## Gallus gallus Integrin-associated protein (CD47)

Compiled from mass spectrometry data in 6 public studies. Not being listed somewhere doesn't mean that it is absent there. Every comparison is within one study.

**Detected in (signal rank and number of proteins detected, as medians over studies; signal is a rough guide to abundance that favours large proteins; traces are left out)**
- brain — #2300 of 6300 (1 study)
- liver — #1800 of 3300 (2 studies, 720 to 2900)
- DT40 cells — #3100 of 6100 (1 study)
- chondrogenic micromass culture — #3300 of 5900 (1 study)

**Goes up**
- chondrogenic micromass cultures from chicken embryonic limb bud chondroprogenitor cells; day 15 vs day 1 of chondrogenic culture: 5.1× (n=3)
- chondrogenic micromass cultures from chicken embryonic limb bud chondroprogenitor cells; day 6 vs day 1 of chondrogenic culture: 2.8× (n=3)

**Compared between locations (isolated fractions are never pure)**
- Gallus gallus embryo cells; migrasomes (collagen) vs cell body: 2.3× higher (n=3)
- Gallus gallus embryo cells; migrasomes (trypsin) vs cell body: 2.4× higher (n=2)